== Proteome of whole brain from 7-day-old mice (1 to 555 of 5552) ==

Whole brains were taken from C57BL/6J mouse pups on postnatal day 7, a stage when neurons are still growing axons and forming synapses. A portion of each brain homogenate was kept as whole-brain lysate and served as the reference tissue for a brain capillary isolation method.

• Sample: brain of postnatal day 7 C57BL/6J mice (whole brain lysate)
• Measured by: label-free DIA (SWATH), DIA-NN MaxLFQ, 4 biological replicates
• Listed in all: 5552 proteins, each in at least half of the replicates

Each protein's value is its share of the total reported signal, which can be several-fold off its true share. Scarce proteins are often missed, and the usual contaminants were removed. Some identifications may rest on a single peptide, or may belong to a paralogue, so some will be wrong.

Tubb2a/Tubb2b: 2.9%; Tuba1a: 2.6%; Tuba4a/Tuba8: 2.4%; Actb/Actg1: 2.1%; H2ax: 2%; Tubb4b/Tubb5/Tubb4a: 1.7%; Ywhag/Ywhae/Ywhaz/…: 1.3%; Alb: 1.2%; H4c1: 1%; Tubb6/Tubb3: 0.88%; Crmp1/Dpysl3: 0.86%; H2ac4/H2ac6/H2ac7/…: 0.84%; Tubb5: 0.8%; Gnb4/Gnb1/Gnb2/…: 0.66%; Fabp7: 0.62%; Gnai1/Gnai2/Gnao1/…: 0.61%; H2bc7/H2bc9/H2bc4/…: 0.59%; Ywhaz: 0.58%; Ncam1: 0.54%; Atp5f1a: 0.53%; H1-2: 0.53%; Basp1: 0.5%; Dpysl2: 0.48%; Slc25a4/Slc25a5: 0.48%.
Gapdh: 0.47%; Atp1a3/Atp1a2/Atp1a1: 0.45%; Gnao1: 0.44%; Calm1/Calm2/Calm3: 0.43%; Tubb2b: 0.41%; Hspa8: 0.41%; Dpysl3: 0.41%; Ppia: 0.38%; Vdac1: 0.34%; Gpm6a: 0.34%; Cfl1: 0.33%; H3-5/H3c1/H3c2/…: 0.32%; Psmd3: 0.31%; Ywhae: 0.3%; Pde1b: 0.29%; Atp5f1b: 0.29%; Hnrnpa2b1: 0.29%; Gng2: 0.28%; Atp1b1: 0.27%; Rab15: 0.27%; Hspa2/Hspa5/Hspa8: 0.27%; Hsp90aa1/Hsp90ab1: 0.26%; Mdh2: 0.26%; Gap43: 0.26%.
Hsp90ab1: 0.25%; Rac3/Rac1/Rac2: 0.25%; Nme1/Nme2: 0.24%; Uchl1: 0.24%; Atp4a/Atp1a3/Atp1a2/…: 0.23%; H2bc21: 0.23%; H1f10: 0.22%; Ckb: 0.22%; Igsf10: 0.22%; Slc25a3: 0.22%; H1-5: 0.22%; Stmn1/Stmn2: 0.21%; Gdi1/Gdi2: 0.2%; Eef1a1/Eef1a2: 0.19%; Slc25a5: 0.19%; Map1b/Map1a: 0.19%; Mdh1: 0.19%; Stxbp1: 0.18%; Rtn1: 0.18%; Fabp5: 0.18%; Eno1: 0.18%; Cox6c: 0.18%; Ldha: 0.18%; Marcks: 0.18%.
Dpysl5: 0.18%; Mapt: 0.17%; H1-4: 0.17%; Gnb1: 0.17%; Cox4i1: 0.16%; Got2: 0.16%; Prdx2: 0.16%; Cntn1: 0.16%; Fasn: 0.16%; Sfpq/Nono: 0.16%; Acot7: 0.15%; Hnrnpa1: 0.15%; Rab14: 0.15%; Map1lc3a/Map1lc3b: 0.14%; Cox6b1: 0.14%; Ndufa4: 0.14%; Calr: 0.14%; Hspe1: 0.14%; Tubb3: 0.13%; Mif: 0.13%; Ywhaq: 0.13%; Map2: 0.13%; Atp5po: 0.13%; Atp5f1c: 0.13%.
Atp5mf: 0.13%; Cox5b: 0.12%; Tnnc2: 0.12%; Vsnl1/Hpcal4: 0.12%; Cs: 0.12%; Rab8a/Rab10/Rab8b/…: 0.12%; Mtco2: 0.12%; Nptn: 0.12%; Marcksl1: 0.11%; Prdx5: 0.11%; Ywhab: 0.11%; Thy1: 0.11%; Atp5pb: 0.11%; Pkm: 0.11%; Gna11/Gnaq: 0.11%; Hsp90b1: 0.11%; Pfn2: 0.11%; Cox7a2: 0.1%; Rpl27a: 0.1%; Cltc: 0.1%; Mtatp8: 0.1%; Eif4a2/Eif4a1: 0.1%; Hnrnpc: 0.1%; Ppp2cb/Ppp2ca: 0.099%.
Srsf3: 0.099%; Rps7: 0.099%; Atp1a2/Atp1a1: 0.099%; Hnrnpk: 0.099%; Pebp1: 0.099%; Prkaca/Prkacb: 0.099%; Vdac2: 0.098%; Gnb2: 0.098%; Aco2: 0.098%; Ly6h: 0.098%; Rps9: 0.098%; Aldoa: 0.097%; Sptan1: 0.096%; Hnrnpd/Hnrnpdl: 0.095%; Eftud2/Eef2: 0.095%; Rhob/Rhoc/Rhoa: 0.094%; Macroh2a2/Macroh2a1: 0.094%; Ckmt1: 0.093%; Slc1a3: 0.093%; Atp5f1d: 0.092%; Hk1: 0.092%; Hbb-b1: 0.092%; Atp5mg: 0.092%; Bdh1: 0.091%.
Uba1: 0.091%; Ap2s1: 0.09%; Fscn1: 0.09%; Acat1: 0.089%; Rps15a: 0.089%; Snca/Sncb: 0.088%; Ywhah: 0.088%; Slc25a22/Slc25a18: 0.087%; Cox5a: 0.087%; Vdac3: 0.087%; Hspd1: 0.086%; Syngr3: 0.086%; Map3k19: 0.086%; Uqcrfs1: 0.086%; Srsf5/Srsf6/Srsf4: 0.086%; Canx: 0.085%; Idh1: 0.085%; Rab3a: 0.085%; Pgrmc1: 0.084%; Atp5if1: 0.084%; Cox7c: 0.084%; Nsf: 0.083%; Rps25: 0.083%; Syp: 0.083%.
Hnrnpu: 0.082%; Rps26: 0.082%; Oxct1: 0.082%; Psme1: 0.082%; Rab10: 0.081%; Pgam1: 0.081%; Rpl8: 0.081%; Rps13: 0.081%; Rps27a: 0.08%; Dlat: 0.08%; Atp1a1: 0.079%; Rplp1: 0.079%; Pfn1: 0.079%; Ldhb: 0.078%; Prkar2b: 0.078%; Dpysl4/Crmp1: 0.078%; Srsf2: 0.078%; Tppp: 0.077%; Rpl27: 0.077%; Vcp: 0.077%; Slc6a11: 0.076%; Rab11b: 0.076%; Eef2: 0.076%; Dstn: 0.076%.
Glud1: 0.076%; Phb1: 0.076%; Gnaq: 0.075%; Ppp3ca: 0.075%; Dync1h1: 0.075%; Rab1a/Rab1b: 0.074%; Ppp3cb/Ppp3ca: 0.074%; Atp6v1a: 0.073%; H1-0: 0.073%; Arf4/Arf5/Arf2: 0.073%; Rpl18: 0.073%; Ppp2r1a: 0.073%; Cxadr: 0.073%; Hnrnpa0: 0.073%; Psap: 0.073%; Prdx4/Prdx1: 0.073%; Rap1a/Rap1b: 0.073%; Banf1: 0.072%; Sod1: 0.072%; Rps3: 0.072%; Arpc2: 0.072%; Syt1/Syt5: 0.071%; Hnrnpab/Hnrnpdl: 0.07%; Syncrip: 0.07%.
Rpl7a: 0.07%; Rab6a/Rab6b: 0.07%; Tpi1: 0.07%; Phb2: 0.07%; Ndufs1: 0.07%; Ap2m1: 0.069%; Hpca/Ncald: 0.069%; Psmd8: 0.068%; Prdx1: 0.068%; Nras/Kras/Hras: 0.068%; Rpl31: 0.068%; Pdia3: 0.068%; Tkt: 0.068%; Ap2a1/Ap2a2: 0.067%; Gfap: 0.067%; Rps3a: 0.067%; Septin7/Septin10: 0.067%; Rplp2: 0.067%; Pdha1: 0.066%; Srsf1: 0.066%; Rps11: 0.066%; Stx1b: 0.066%; Actr1a/Actr1b: 0.065%; Sdhb: 0.065%.
Hspa5: 0.065%; Snap91/Picalm: 0.065%; Rtn3: 0.064%; Rack1: 0.064%; Rpl6: 0.064%; Cct4: 0.064%; Ndufa13: 0.064%; Atp6v0d1: 0.064%; Atp5f1e: 0.064%; Hnrnpl: 0.064%; Idh3a: 0.064%; Fus: 0.064%; Cdc42: 0.064%; Sptbn1: 0.063%; Camk2a/Camk2b/Camk2d/…: 0.063%; Srsf9: 0.063%; Hbb-bs: 0.063%; Plxnb2: 0.063%; Ppib: 0.062%; Rtn4: 0.062%; Cct8: 0.062%; Rpl30: 0.062%; Ran: 0.062%; Uqcrc1: 0.061%.
Vat1: 0.061%; Rpl10a: 0.061%; Tcp1: 0.061%; Lmnb1/Lmnb2/Lmna: 0.06%; Hba: 0.06%; Rpsa: 0.06%; Pafah1b2: 0.059%; Atp2b1/Atp2b4/Atp2b2: 0.059%; Rps24: 0.059%; Uqcrb: 0.059%; Sfxn3: 0.058%; Rpl34: 0.058%; Uqcrc2: 0.058%; Rpl22: 0.058%; Uqcrh: 0.058%; Dld: 0.058%; Ddx17/Ddx5: 0.058%; Ntm: 0.058%; Atp6v1b2: 0.058%; Rpl26: 0.057%; Ndufb11: 0.057%; Rpl4: 0.057%; Txn: 0.057%; Atp5mk: 0.057%.
Rps28: 0.057%; Ptprz1: 0.057%; Cyc1: 0.057%; Rpl15: 0.057%; Rab7a: 0.056%; Adgb: 0.056%; Dcx: 0.056%; Ap1b1/Ap2b1: 0.056%; Pmpcb/Uqcrc1: 0.056%; Arpc4: 0.055%; Rps16: 0.055%; Dclk1: 0.055%; Rps18: 0.055%; Capza1/Capza2: 0.055%; Rpl38: 0.055%; Ptges3: 0.055%; Ap2b1: 0.055%; Slc25a12/Slc25a13: 0.055%; Ddx39a/Ddx39b: 0.054%; Rhoc/Rhoa: 0.054%; Rpl14: 0.054%; Atp5me: 0.054%; Rpl13: 0.054%; Rpl35: 0.054%.
Atp5pd: 0.053%; Vim: 0.053%; Hnrnpdl: 0.053%; Rps21: 0.053%; Idh3b: 0.053%; Atp1b3: 0.053%; Opcml: 0.053%; Rbmx: 0.053%; Hnrnpa3: 0.053%; Pdhb: 0.052%; Rab2a/Rab2b: 0.052%; Epb41/Epb41l1: 0.052%; Slc3a2: 0.052%; Gnai2: 0.052%; Dlst: 0.052%; Hp1bp3: 0.051%; Cyb5r3: 0.051%; H2az1/H2az2: 0.051%; Park7: 0.051%; Septin3: 0.051%; Ptms: 0.051%; Hnrnph1/Hnrnph2: 0.05%; Cend1: 0.05%; Rps14: 0.05%.
Rps4x: 0.05%; Macroh2a1: 0.05%; Slc25a11: 0.05%; Cct3: 0.05%; Rps5: 0.049%; Atp2a2/Atp2a1: 0.049%; Gng4: 0.049%; Rab5c/Rab5b/Rab5a: 0.049%; Cd200: 0.049%; Rps8: 0.049%; Arpc3: 0.048%; Rpl28: 0.048%; Ank2: 0.048%; Gng12: 0.048%; Ndufv1: 0.048%; Hspa9: 0.048%; Ndufs2: 0.048%; Rps19: 0.048%; Rab1b: 0.047%; Dnm1/Dnm2/Dnm3: 0.047%; Arpc1a: 0.047%; Rpl13a: 0.047%; Nipsnap3b: 0.047%; Fabp3: 0.047%.
Rpl23: 0.047%; Cpne2/Cpne7/Cpne4/…: 0.047%; Rac1: 0.046%; Kit/Pdgfrb/Pdgfra/…: 0.046%; Acat2: 0.046%; Rps2: 0.046%; Tufm: 0.046%; Cmpk1: 0.045%; Anxa6: 0.045%; Atp1b2: 0.045%; Dynll2: 0.044%; Uqcr10: 0.044%; Rpl12: 0.044%; Nup85: 0.044%; Ndufs3: 0.044%; Rpl19: 0.044%; Gpm6b: 0.044%; Rap2b/Rap2a/Rap2c: 0.044%; Ppp3r1: 0.043%; Mapre1: 0.043%; Srsf7: 0.043%; Vamp2: 0.043%; Sh3gl1/Sh3gl2: 0.043%; Negr1: 0.043%.
Glul: 0.043%; Ube2n: 0.043%; Eef1g: 0.043%; Arf5: 0.043%; Sdha: 0.042%; Myh11/Myh10: 0.042%; Rpl35a: 0.042%; Matr3: 0.042%; Fkbp1a: 0.042%; Gdi2: 0.042%; Uqcrq: 0.042%; Rpn1: 0.042%; Rpl18a: 0.042%; Fyn/Yes1: 0.042%; Got1: 0.042%; Atp5pf: 0.041%; Wdr1: 0.041%; Bin2/Bin1/Amph: 0.041%; Atp6v0a1: 0.041%; Gng3: 0.041%; Rpl9: 0.041%; Psma4: 0.041%; Cotl1: 0.041%; Tpm3/Tpm1/Tpm2: 0.041%.
Mtch2: 0.041%; Eif4a1: 0.04%; Fh: 0.04%; Gstm1/Gstm5: 0.04%; Cct7: 0.04%; Ncl: 0.04%; Pgk1: 0.04%; Ddost: 0.04%; Hint1: 0.04%; Snrpd2: 0.04%; L1cam: 0.04%; Col4a3: 0.04%; Hspa4: 0.039%; Psma1: 0.039%; Pafah1b1: 0.039%; Calb1/Calb2: 0.039%; Suclg1: 0.039%; Cct6a: 0.039%; Lmnb2: 0.039%; Lsamp: 0.039%; Rps6: 0.039%; Ctnna1/Ctnna2: 0.039%; Fbll1: 0.039%; Camkv: 0.039%.
Eif5a: 0.039%; Sucla2: 0.039%; Cand1: 0.039%; Rps27/Rps27l: 0.039%; Eef1a2: 0.038%; Pdia6: 0.038%; Pld3: 0.038%; Ndufv2: 0.038%; Ppp1ca/Ppp1cb/Ppp1cc: 0.038%; Rplp0: 0.038%; Rpl7: 0.038%; Pcbp2: 0.038%; Vps35: 0.038%; Idh3g: 0.038%; Epb41l1: 0.038%; Ina: 0.038%; Snrpd3: 0.038%; Pygb/Pygm: 0.038%; Pafah1b3: 0.038%; H1-1: 0.038%; Tpm3-rs7: 0.038%; Bsg: 0.038%; Ndufb4: 0.038%; Camk2b: 0.038%.
Ube2v2: 0.037%; Ndufa10: 0.037%; Dync1li1: 0.037%; Ndufb10: 0.037%; Slc25a1: 0.037%; Ndufc2: 0.037%; Arf2: 0.037%; Capza2: 0.037%; Lasp1: 0.037%; Ddx5: 0.037%; Purb/Pura/Purg: 0.036%; Acta2: 0.036%; Nme2: 0.036%; Ndufa6: 0.036%; Septin5: 0.036%; Casp6: 0.036%; Psma7: 0.036%; Stx12: 0.036%; Ilf2: 0.036%; Arpc5: 0.036%; Stx1a: 0.036%; Cpe: 0.036%; Rps23: 0.036%; Pabpc1: 0.036%.
Prps2: 0.036%; Rps12: 0.036%; Ogdh: 0.035%; P4hb: 0.035%; Arl8a: 0.035%; Pcbp3/Pcbp1/Pcbp2: 0.035%; Aldh2: 0.035%; Elavl1: 0.035%; Ak1: 0.035%; Ddah1: 0.035%; Rpl11: 0.035%; Hpcal1/Hpca: 0.034%; Rps10: 0.034%; Rpl3: 0.034%; Vgf: 0.034%; Snu13: 0.034%; Clta: 0.034%; Otub1: 0.034%; Syn1: 0.034%; Tardbp: 0.034%; Tecr: 0.034%; Cct5: 0.034%; Napb: 0.033%; Maoa: 0.033%.
Ddx3x: 0.033%; Gsto1: 0.033%; Stmn2: 0.033%; Prdx3: 0.033%; Ncald: 0.033%; Hdgfl3: 0.033%; Palm: 0.033%; Tmod3/Tmod2: 0.033%; Dctn3: 0.033%; Ndufs6: 0.033%; Ap2a2: 0.033%; Lin7c: 0.033%; Amph: 0.033%; Emc8: 0.033%; Aldoc: 0.033%; Pgap1: 0.032%; Dnm1l: 0.032%; Arhgdia: 0.032%; Dctn1: 0.032%; Dhx9: 0.032%; Phgdh: 0.032%; Septin11/Septin8: 0.032%; Dnm3: 0.032%; Ctnnb1: 0.032%.
Dpp10/Dpp6: 0.032%; Ndufa9: 0.032%; Cfl2: 0.032%; Immt: 0.032%; Eef1b: 0.032%; Cct2: 0.032%; Usp5: 0.031%; Vps29: 0.031%; Lsmem1: 0.031%; Ncdn: 0.031%; Ppa1: 0.031%; Lrrc59: 0.031%; Ndrg2: 0.031%; Rras/Rras2: 0.031%; Slc1a2: 0.031%; Rpl5: 0.031%; Nefl/Nefm/Nefh/…: 0.031%; Napg: 0.031%; Nckap1: 0.031%; Hmgcs1: 0.031%; Tf: 0.03%; Snrpb/Snrpn: 0.03%; Atp2b2: 0.03%; Crym: 0.03%.
Cisd1: 0.03%; Mapk1: 0.03%; Cadm2: 0.03%.

Tubulins, actin, histones and growth-cone proteins such as Crmp1, Dpysl3, Basp1 and Gap43 (neuromodulin) rank high, as expected for a brain still building its axons. Albumin is prominent and likely comes largely from blood and fluid remaining in the tissue.